Aedes aegypti AaeL_AAEL005097, Large ribosomal subunit protein eL13

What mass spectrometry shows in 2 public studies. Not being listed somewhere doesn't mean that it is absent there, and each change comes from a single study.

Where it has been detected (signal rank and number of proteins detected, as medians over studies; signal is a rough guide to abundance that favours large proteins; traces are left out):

Aag-2 cells	no. 150 of 1400 (1 study)
Aag-2 cells (Aedes aegypti with Chikungunya virus)	no. 150 of 1300 (1 study)
midgut	no. 270 of 2900 (1 study)